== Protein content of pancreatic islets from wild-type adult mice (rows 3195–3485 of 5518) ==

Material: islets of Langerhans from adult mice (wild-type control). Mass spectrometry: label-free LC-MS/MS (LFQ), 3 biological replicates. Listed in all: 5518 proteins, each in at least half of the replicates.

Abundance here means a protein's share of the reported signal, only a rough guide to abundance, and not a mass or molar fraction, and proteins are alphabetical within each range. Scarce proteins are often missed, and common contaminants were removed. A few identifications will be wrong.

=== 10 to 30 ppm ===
Gene	Protein name
A430005L14Rik	UPF0688 protein C1orf174 homolog
Aacs	Acetoacetyl-CoA synthetase
Abcb10	ATP-binding cassette sub-family B member 10, mitochondrial
Abcc4	ATP-binding cassette sub-family C member 4
Ace2	Angiotensin-converting enzyme 2
Adi1	Acireductone dioxygenase
Adnp	Activity-dependent neuroprotector homeobox protein
Afg1l	AFG1-like ATPase
Agpat4	1-acyl-sn-glycerol-3-phosphate acyltransferase delta
Akt1s1	Proline-rich AKT1 substrate 1
Amacr	Alpha-methylacyl-CoA racemase
Ankrd34b	Ankyrin repeat domain-containing protein 34B
Anks1a	Ankyrin repeat and SAM domain-containing protein 1A
Ap1s2	AP-1 complex subunit sigma-2
Apoe	Apolipoprotein E
Aqr	RNA helicase aquarius
Armc8	Armadillo repeat-containing protein 8
Atg16l1	Autophagy-related protein 16-1
Atg5	Autophagy protein 5
Atg7	Ubiquitin-like modifier-activating enzyme ATG7
Atl1	Atlastin-1
Atp1a2/Atp1a3	Sodium/potassium-transporting ATPase subunit alpha-2
Brd4	Bromodomain-containing protein 4
C1galt1c1	C1GALT1-specific chaperone 1
Camsap3	Calmodulin-regulated spectrin-associated protein 3
Casp8	Caspase-8
Cavin3	Caveolae-associated protein 3
Cbl	E3 ubiquitin-protein ligase CBL
Cbr4	3-oxoacyl-[acyl-carrier-protein] reductase
Ccdc9	Coiled-coil domain-containing protein 9
Ccdc90b	Coiled-coil domain-containing protein 90B, mitochondrial
Cd38	ADP-ribosyl cyclase/cyclic ADP-ribose hydrolase 1
Cd9	CD9 antigen
Cdc16	Cell division cycle protein 16 homolog
Cdh5	Cadherin-5
Cdk4	Cyclin-dependent kinase 4
Ces2e	Pyrethroid hydrolase Ces2e
Chkb	Choline/ethanolamine kinase
Chmp1a	Charged multivesicular body protein 1a
Chmp7	Charged multivesicular body protein 7
Clasp2	CLIP-associating protein 2
Cnn1	Calponin-1
Cnst	Consortin
Commd10	COMM domain-containing protein 10
Cpeb3	Cytoplasmic polyadenylation element-binding protein 3
Cpn1	Carboxypeptidase N catalytic chain
Cr1l	Complement component receptor 1-like protein
Crnkl1	Crooked neck-like protein 1
Ctsf	Cathepsin F
Cxadr	Coxsackievirus and adenovirus receptor homolog
Cyfip1	Cytoplasmic FMR1-interacting protein 1
D3Ertd751e	UPF0462 protein C4orf33 homolog
Dap3	Small ribosomal subunit protein mS29
Dbn1	Drebrin
Dcp1a	mRNA-decapping enzyme 1A
Dennd11	DENN domain-containing protein 11
Deptor	DEP domain-containing mTOR-interacting protein
Dido1	Death-inducer obliterator 1
Dis3	Exosome complex exonuclease RRP44
Dis3l2	DIS3-like exonuclease 2
Dmd	Dystrophin
Dnajb12	DnaJ homolog subfamily B member 12
Dnajb2	DnaJ homolog subfamily B member 2
Dnajc11	DnaJ homolog subfamily C member 11
Dnajc9	DnaJ homolog subfamily C member 9
Dop1b	Protein DOP1B
Dpp8	Dipeptidyl peptidase 8
Drap1	Dr1-associated corepressor
Dynll1	Dynein light chain 1, cytoplasmic
Ebna1bp2	Probable rRNA-processing protein EBP2
Eef1akmt2	EEF1A lysine methyltransferase 2
Efcab14	EF-hand calcium-binding domain-containing protein 14
Ehbp1	EH domain-binding protein 1
Elp4	Elongator complex protein 4
Emb	Embigin
Epm2aip1	EPM2A-interacting protein 1
Ermp1	Endoplasmic reticulum metallopeptidase 1
F11r	Junctional adhesion molecule A
Fam20a	Pseudokinase FAM20A
Fam20b	Glycosaminoglycan xylosylkinase
Fblim1	Filamin-binding LIM protein 1
Fbxo22	F-box only protein 22
Fkbp8	Peptidyl-prolyl cis-trans isomerase FKBP8
Folr1	Folate receptor alpha
G6pc3	Glucose-6-phosphatase 3
Galk1	Galactokinase
Galnt7	N-acetylgalactosaminyltransferase 7
Gda	Guanine deaminase
Gdpd1	Lysophospholipase D GDPD1
Gdpgp1	GDP-D-glucose phosphorylase 1
Get4	Golgi to ER traffic protein 4 homolog
Ggct	Gamma-glutamylcyclotransferase
Ggt1	Glutathione hydrolase 1 proenzyme
Glmp	Glycosylated lysosomal membrane protein
Glp1r	Glucagon-like peptide 1 receptor
Golph3l	Golgi phosphoprotein 3-like
Gpr158	Metabotropic glycine receptor
Gucy1a1	Guanylate cyclase soluble subunit alpha-1
H1f10	H1 histone family, member X
Hdhd3	Haloacid dehalogenase-like hydrolase domain-containing protein 3
Hoga1	4-hydroxy-2-oxoglutarate aldolase, mitochondrial
Hsbp1	Heat shock factor-binding protein 1
Hspa12b	Heat shock 70 kDa protein 12B
Hspa14	Heat shock 70 kDa protein 14
Idi1	Isopentenyl-diphosphate Delta-isomerase 1
Ifitm3	Interferon-induced transmembrane protein 3
Ift22	Intraflagellar transport protein 22 homolog
Ilkap	Integrin-linked kinase-associated serine/threonine phosphatase 2C
Inppl1	Phosphatidylinositol 3,4,5-trisphosphate 5-phosphatase 2
IntS13	Integrator complex subunit 13
Ints14	Integrator complex subunit 14
Ints4	Integrator complex subunit 4
Irf2bp1	Interferon regulatory factor 2-binding protein 1
Isg15	Ubiquitin-like protein ISG15
Isoc2b	Isochorismatase domain-containing protein 2B
Itga2	Integrin alpha-2
Itm2b	Integral membrane protein 2B
Kif3a	Kinesin-like protein KIF3A
Kpna1	Importin subunit alpha-5
Larp7	La-related protein 7
Ldhb	L-lactate dehydrogenase B chain
Lgals12	Galectin-12
Lsm12	Protein LSM12
Lsm14a	Protein LSM14 homolog A
Lyar	Cell growth-regulating nucleolar protein
Manba	Beta-mannosidase
Mark2	Serine/threonine-protein kinase MARK2
Memo1	Protein MEMO1
Mfge8	Lactadherin
Mgll	Monoglyceride lipase
Mical3	[F-actin]-monooxygenase MICAL3
Mpp7	MAGUK p55 subfamily member 7
Mrfap1	MORF4 family-associated protein 1
Mrpl41	Large ribosomal subunit protein mL41
Mrps27	Small ribosomal subunit protein mS27
Mrps30	Large ribosomal subunit protein mL65
Mrps35	Small ribosomal subunit protein mS35
Mtss1	Protein MTSS 1
Naa20	N-alpha-acetyltransferase 20
Naa35	N-alpha-acetyltransferase 35, NatC auxiliary subunit
Nadk2	NAD kinase 2, mitochondrial
Ndrg2	Protein NDRG2
Ndufa11	NADH dehydrogenase [ubiquinone] 1 alpha subcomplex subunit 11
Nek7	Serine/threonine-protein kinase Nek7
Nifk	MKI67 FHA domain-interacting nucleolar phosphoprotein
Nipbl	Nipped-B-like protein
Nln	Neurolysin, mitochondrial
Nop16	Nucleolar protein 16
Nrbf2	Nuclear receptor-binding factor 2
Nt5dc3	5'-nucleotidase domain-containing protein 3
Nxf1	Nuclear RNA export factor 1
P10404	MLV-related proviral Env polyprotein
P4ha2	Prolyl 4-hydroxylase subunit alpha-2
Pag1	Phosphoprotein associated with glycosphingolipid-enriched microdomains 1
Pakap	PALM2-AKAP2 fusion protein
Pax6	Paired box protein Pax-6
Pbrm1	Protein polybromo-1
Pdcd11	Protein RRP5 homolog
Pdzd8	PDZ domain-containing protein 8
Pex11b	Peroxisomal membrane protein 11B
Pex3	Peroxisomal biogenesis factor 3
Pex39	Peroxisomal biogenesis factor 39
Pex5	Peroxisomal targeting signal 1 receptor
Pfn2	Profilin-2
Phip	PH-interacting protein
Phyhipl	Phytanoyl-CoA hydroxylase-interacting protein-like
Pik3c3	Phosphatidylinositol 3-kinase catalytic subunit type 3
Pkn1	Serine/threonine-protein kinase N1
Pkp3	Plakophilin-3
Plbd2	Putative phospholipase B-like 2
Plod1	Procollagen-lysine,2-oxoglutarate 5-dioxygenase 1
Plpp3	Phospholipid phosphatase 3
Pls1	Plastin-1
Plvap	Plasmalemma vesicle-associated protein
Pnkp	Bifunctional polynucleotide phosphatase/kinase
Poglut1	Protein O-glucosyltransferase 1
Poldip2	Polymerase delta-interacting protein 2
Ppcs	Phosphopantothenate--cysteine ligase
Ppig	Peptidyl-prolyl cis-trans isomerase G
Ppp1r8	Nuclear inhibitor of protein phosphatase 1
Ppp3ca	Protein phosphatase 3 catalytic subunit alpha
Praf2	PRA1 family protein 2
Prcc	Papillary Renal Cell carcinoma (Translocation-associated)
Prkag1	5'-AMP-activated protein kinase subunit gamma-1
Prps2	Ribose-phosphate pyrophosphokinase 2
Psmb8	Proteasome subunit beta type-8
Ptgr1	Prostaglandin reductase 1
Ptgs1	Prostaglandin G/H synthase 1
Ptk2	Focal adhesion kinase 1
Pttg1ip	Pituitary tumor-transforming gene 1 protein-interacting protein
Q9CYI0	Protein Njmu-R1
Rabgap1	Rab GTPase-activating protein 1
Rbm15	RNA-binding protein 15
Rbm27	RNA-binding protein 27
Rbm6	RNA binding motif protein 6
Rbx1	E3 ubiquitin-protein ligase RBX1
Reg2	Lithostathine-2
Relch	RAB11-binding protein RELCH
Rgn	Regucalcin
Rhot2	Mitochondrial Rho GTPase 2
Ripk1	Receptor-interacting serine/threonine-protein kinase 1
Rnase4	Ribonuclease 4
Rnf126	E3 ubiquitin-protein ligase RNF126
Rnf14	E3 ubiquitin-protein ligase RNF14
Rnf20	E3 ubiquitin-protein ligase BRE1A
Rnf214	RING finger protein 214
Rnf25	E3 ubiquitin-protein ligase RNF25
Rnf40	E3 ubiquitin-protein ligase BRE1B
Rogdi	Protein rogdi homolog
Rp2	Protein XRP2
Rps29	Small ribosomal subunit protein uS14
Rtn4ip1	NAD(P)H oxidoreductase RTN4IP1, mitochondrial
Rundc3a	RUN domain-containing protein 3A
S100a1	Protein S100-A1
S100g	Protein S100-G
Sarm1	NAD(+) hydrolase SARM1
Scaf4	SR-related and CTD-associated factor 4
Scn7a	Sodium channel protein type 7 subunit alpha
Scyl3	Protein-associating with the carboxyl-terminal domain of ezrin
Sec16b	Protein transport protein Sec16B
Selenoo	Protein adenylyltransferase SelO, mitochondrial
Sfr1	Swi5-dependent recombination DNA repair protein 1 homolog
Sgsh	Heparan N-sulfatase
Slc12a9	Solute carrier family 12 member 9
Slc27a1	Long-chain fatty acid transport protein 1
Slc35e1	Solute carrier family 35 member E1
Slc37a4	Solute carrier family 37 (Glucose-6-phosphate transporter), member 4
Slc44a1	Choline transporter-like protein 1
Slc4a7	Sodium bicarbonate cotransporter 3
Slc9a7	Sodium/hydrogen exchanger 7
Smpd2	Sphingomyelin phosphodiesterase 2
Smu1	WD40 repeat-containing protein SMU1
Smug1	Single-strand selective monofunctional uracil DNA glycosylase
Sorl1	Sortilin-related receptor
Spg21	Maspardin
Spryd7	SPRY domain-containing protein 7
Spta1	Spectrin alpha chain, erythrocytic 1
Srpk1	SRSF protein kinase 1
Srsf4	Serine/arginine-rich splicing factor 4
Stau1	Double-stranded RNA-binding protein Staufen homolog 1
Stk24	Serine/threonine-protein kinase 24
Svil	Supervillin
Sympk	Symplekin
Syt5	Synaptotagmin-5
Taok3	Serine/threonine-protein kinase TAO3
Tapbp	Tapasin
Tbc1d22a	TBC1 domain family member 22A
Tbk1	Serine/threonine-protein kinase TBK1
Tdrd3	Tudor domain-containing protein 3
Terf2	Telomeric repeat-binding factor 2
Tfip11	Tuftelin-interacting protein 11
Thada	tRNA (32-2'-O)-methyltransferase regulator THADA
Thnsl1	Threonine synthase-like 1
Thoc1	THO complex subunit 1
Thoc6	THO complex subunit 6 homolog
Tmco1	Calcium load-activated calcium channel
Tmem126a	Transmembrane protein 126A
Tmem205	Transmembrane protein 205
Tmlhe	Trimethyllysine dioxygenase, mitochondrial
Tns2	Tensin-2
Trappc11	Trafficking protein particle complex subunit 11
Trip10	Cdc42-interacting protein 4
Trir	Telomerase RNA component interacting RNase
Trmt2a	tRNA (uracil-5-)-methyltransferase homolog A
Trmt61a	tRNA (adenine(58)-N(1))-methyltransferase catalytic subunit TRMT61A
Trmu	Mitochondrial tRNA-specific 2-thiouridylase 1
Tsc1	Hamartin
Tspan13	Tetraspanin-13
Ttc39b	Tetratricopeptide repeat protein 39B
Ubap2	Ubiquitin-associated protein 2
Ube2r2	Ubiquitin-conjugating enzyme E2 R2
Uckl1	Uridine-cytidine kinase-like 1
Ufsp1	Ufm1-specific protease 1
Uprt	Uracil phosphoribosyltransferase homolog
Vip	VIP peptides
Vma22	Vacuolar ATPase assembly protein VMA22
Vps16	Vacuolar protein sorting-associated protein 16 homolog
Vps26c	Vacuolar protein sorting-associated protein 26C
Vps33a	Vacuolar protein sorting-associated protein 33A
Vps37c	Vacuolar protein sorting-associated protein 37C
Vstm2l	V-set and transmembrane domain-containing protein 2-like protein
Wbp2	WW domain-binding protein 2
Wdr18	WD repeat-containing protein 18
Wdr44	WD repeat-containing protein 44
Wdr82	WD repeat-containing protein 82
Yipf3	Protein YIPF3
Ythdf1	YTH domain-containing family protein 1
Zbtb8os	Protein archease
Zfyve16	Zinc finger FYVE domain-containing protein 16
Znf512	Zinc finger protein 512
Znrf2	E3 ubiquitin-protein ligase ZNRF2